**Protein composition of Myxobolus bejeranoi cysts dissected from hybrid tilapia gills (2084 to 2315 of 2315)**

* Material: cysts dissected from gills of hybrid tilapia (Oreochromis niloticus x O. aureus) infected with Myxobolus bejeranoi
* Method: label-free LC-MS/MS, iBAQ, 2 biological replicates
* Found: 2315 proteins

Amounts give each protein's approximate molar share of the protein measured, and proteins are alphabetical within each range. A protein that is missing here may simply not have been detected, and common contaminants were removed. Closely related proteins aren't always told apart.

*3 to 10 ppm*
* aass (aminoadipate-semiald)
* acin1b (apoptotic chromat)
* ACLY (ATP citrate lyase)
* acot9.2 (acyl-CoA thioester)
* akap12b (A-kinase anchor)
* alpl (alkaline phosphatase)
* ANK3 (ankyrin 3)
* aoc2 (primary amine)
* ap3d1 (adaptor related pr)
* ARHGAP4
* ASPH (aspartyl/asparaginyl b)
* ATG7 (autophagy related 7)
* atp6v1h (ATPase H+ transp)
* A_TRINITY_DN248_c6_g1_i9_i1.p1
* BTK (Bruton tyrosine kina)
* chmp4bb (charged multives)
* cluha (clustered mitochon)
* COQ8A (coenzyme Q8A, gen)
* coq8aa (coenzyme Q8A)
* cpt2 (carnitine palmitoyl)
* cratb (carnitine O-acety)
* cstf1 (cleavage stimulatio)
* ctnnb1 (catenin beta 1)
* ddx46
* DIAPH1 (diaphanous related)
* dnajc8 (DnaJ heat shock p)
* DOCK2 (dedicator of cytoki)
* eef2b (eukaryotic transla)
* EMC1 (ER membrane protei)
* emilin1a
* emsy (EMSY transcription)
* ENSONIP00000004174.2 (platelet endothelial cell adhesion mo)
* ENSONIP00000004521.2 (uncharacterized LOC112841639)
* ENSONIP00000005131.2 (suppression of tumorigenicity 14)
* ENSONIP00000006285.2
* ENSONIP00000006636.2 (pre-mRNA-processing factor 39)
* ENSONIP00000010430.1 (envoplakin)
* ENSONIP00000011789.2
* ENSONIP00000020579.2 (CD97 antigen)
* ENSONIP00000022720.2 (RAP1B, member of RAS oncogene famil)
* ENSONIP00000022966.2 (myosin-10)
* ENSONIP00000025290.2
* ENSONIP00000027003.1 (von Willebrand factor A domain-conta)
* ENSONIP00000037732.1 (sarcoplasmic/endoplasmic reticulum ca)
* ENSONIP00000039945.1 (lysosome membrane protein 2)
* ENSONIP00000045652.1 (oxysterol-binding protein-related prot)
* ENSONIP00000056369.1
* ENSONIP00000058492.1
* ENSONIP00000060285.1 (GTPase IMAP family member 8)
* ENSONIP00000061390.1 (GTPase IMAP family member 7-like)
* ENSONIP00000063860.1 (protein asteroid homolog 1)
* ENSONIP00000063897.1
* ENSONIP00000067095.1 (suppressor of tumorigenicity 14 prot)
* ENSONIP00000069915.1 (NACHT, LRR and PYD domains-containing p)
* ENSONIP00000074965.1 (vitelline membrane outer layer protein)
* ENSONIP00000077122.1 (deleted in malignant brain tumors 1 pr)
* exosc2 (exosome component)
* f9b (coagulation factor I)
* FMNL1 (formin-like 1a)
* fut9a (fucosyltransferase)
* gcat (glycine C-acetyltrans)
* GCN1 (GCN1 activator of EIF)
* gdi1 (rab GDP dissociation)
* git2b (ARF GTPase-activat)
* gna13a (guanine nucleotide-b)
* hip1rb (huntingtin-inter)
* HSPG2 (heparan sulfate prot)
* hyou1 (hypoxia up-regulate)
* itgb4 (integrin, beta 4)
* kdm1a (lysine (K)-specif)
* LRPPRC (leucine rich pent)
* lzic (leucine zipper and)
* macroh2a1 (core histone)
* mars1 (methionyl-tRNA synth)
* mcamb (melanoma cell adhe)
* mcm5 (minichromosome mainte)
* mrc1b (macrophage mannos)
* myh6 (myosin, heavy chain)
* nckap1l (NCK associated pro)
* nucb2a (nucleobindin-2)
* nup133 (nucleoporin 133)
* nup155 (nucleoporin 155)
* optn (optineurin)
* paics (uncharacterized LO)
* parp1 (poly(ADP-ribose) p)
* pck2 (phosphoenolpyruvate)
* pfkmb (phosphofructokinase)
* pkp3a (plakophilin 3)
* plcg2 (phospholipase C, gamm)
* plxnb2b (plexin b2b)
* POLR2A (polymerase (RNA) I)
* POSTN (periostin)
* PPIP5K1 (diphosphoinositol)
* prozb (vitamin K-dependen)
* PSMD11 (proteasome 26S subu)
* rab5b (ras-related protei)
* RASA1 (RAS p21 protein a)
* rbm22 (RNA binding motif p)
* rcc1 (regulator of chromoso)
* rnf20 (ring finger protei)
* rps6ka1 (ribosomal protei)
* sec23a (Sec23 homolog A,)
* selenbp1 (selenium bindin)
* SF3B1 (splicing factor 3)
* sh3gl1b (endophilin-A2)
* SLC4A4 (solute carrier fa)
* smarca4a (SWI/SNF related, m)
* smarca5 (SWI/SNF related,)
* srp54 (signal recognition)
* STAG2 (stromal antigen 2b)
* STRN (striatin)
* syk (spleen associated tyros)
* tbk1 (TANK binding kinas)
* tcea1 (transcription elon)
* thrap3b (thyroid hormone)
* TJP1 (tight junction prot)
* tm9sf3 (transmembrane 9)
* TPR (nucleoprotein TPR)
* tra2a (transformer 2 alph)
* upf1 (UPF1 RNA helicase)
* UTRN (utrophin)
* vcanb (versican b)
* xpo7 (exportin 7)
* xrn2 (5-3 exoribonucle)

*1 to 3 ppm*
* agps (alkylglycerone phos)
* ANXA2 (annexin A2)
* ap2m1a (adaptor related p)
* APOB (apolipoprotein B-10)
* arfgap3 (ADP ribosylatio)
* CA12 (carbonic anhydrase)
* COL2A1 (collagen type II alp)
* cwf19l1 (CWF19 like cell)
* dbt (dihydrolipoamide bra)
* DCTN1 (dynactin subunit 1)
* DNAJC13 (DnaJ heat shock p)
* ecpas (Ecm29 proteasome ad)
* eif4g1a (eukaryotic trans)
* ENSONIP00000000547.2 (deleted in malignant brain tumors 1 p)
* ENSONIP00000001018.2 (host cell factor 1)
* ENSONIP00000002672.2
* ENSONIP00000014772.2 (crystallin beta-gamma domain contai)
* ENSONIP00000018544.2
* ENSONIP00000021579.2 (nuclear GTPase SLIP-GC)
* ENSONIP00000029128.1
* ENSONIP00000032550.1 (myosin heavy chain, fast skeletal mu)
* ENSONIP00000032849.1 (laminin subunit beta-1)
* ENSONIP00000035757.1 (calcium-dependent serine proteinase)
* ENSONIP00000039984.1 (probable ATP-dependent RNA helicase)
* ENSONIP00000045972.1 (GTPase IMAP family member 8)
* ENSONIP00000062940.1 (integrin beta-2)
* ENSONIP00000064162.1 (F-actin-uncapping protein LRRC16A)
* ENSONIP00000069204.1
* ENSONIP00000079412.1 (paired amphipathic helix protein Sin3)
* EPB41L3 (protein 4.1)
* EPS15 (epidermal growth)
* ESYT2 (extended synaptot)
* fbln1 (fibulin 1)
* fbln5 (fibulin 5)
* flii (FLII actin remodelin)
* g3bp2a (G3BP stress granul)
* GLG1 (golgi glycoprotein 1a)
* HAPLN1 (hyaluronan and prot)
* hapln1a (hyaluronan and p)
* hip1 (huntingtin interac)
* HMOX2 (heme oxygenase 2)
* HUWE1
* ilvbl (ilvB (bacterial a)
* itgb1a (integrin subunit b)
* mtrex (Mtr4 exosome RNA he)
* mybphb (myosin-binding prote)
* NID2 (nidogen 2a (osteonid)
* nup88 (nucleoporin 88)
* pdxdc1 (pyridoxal dependent)
* pleca (plectin)
* pnn (pinin, desmosome as)
* prep (prolyl endopeptidas)
* prpf6 (pre-mRNA processin)
* PRPSAP1 (phosphoribosyl py)
* PTX3 (pentraxin 3)
* pum1 (pumilio RNA binding)
* RANBP2 (E3 SUMO-protein)
* rock1 (Rho-associated, c)
* rrbp1a (ribosome-binding)
* ryr1b (ryanodine receptor)
* sacm1la (SAC1 like phosph)
* scrib (scribble planar ce)
* septin9a (septin-9)
* SLC44A2 (solute carrier f)
* smpd2a (sphingomyelin phosph)
* synm (synemin)
* tfr1a (transferrin recepto)
* thbs1 (Oreochromis nilot)
* tmem214 (transmembrane pr)
* TNS1 (tensin 1b)
* tprb (translocated promote)
* uhrf1 (ubiquitin-like wit)
* usp9 (ubiquitin specific)
* vwa1 (von Willebrand fac)

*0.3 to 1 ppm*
* acaca (acetyl-CoA carboxyl)
* AFDN (afadin, adherens ju)
* ccdc57 (fatty acid syntha)
* chd4a (chromodomain-helicas)
* CUL7 (cullin 9)
* DDX1 (DEAD-box helicase 1)
* ENSONIP00000001340.2
* ENSONIP00000004675.2 (calpain-1 catalytic subunit)
* ENSONIP00000019679.2
* ENSONIP00000022405.2
* ENSONIP00000027809.1 (laminin subunit alpha 4)
* ENSONIP00000030500.1
* ENSONIP00000041202.1 (myosin-10)
* ENSONIP00000050804.1 (uncharacterized LOC100710899)
* ENSONIP00000063894.1
* ENSONIP00000068348.1
* ENSONIP00000075491.1
* FCGBP (Fc fragment of IgG)
* fn1a (fibronectin)
* GOLGA4 (golgin A4)
* INPP5D (inositol polyphos)
* ITGA1 (integrin subunit a)
* KIF1C (kinesin-like prote)
* matn4 (matrilin 4)
* mogs (mannosyl-oligosaccha)
* MYO1B (myosin IB)
* MYO1D (myosin ID)
* myo1f (unconventional myosi)
* MYOF (myoferlin like)
* papss1 (3-phosphoadenosin)
* parp14rs1 (poly)
* thoc1 (THO complex 1)
* UBR4 (ubiquitin protein l)

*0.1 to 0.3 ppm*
* unc45a (unc-45 myosin cha)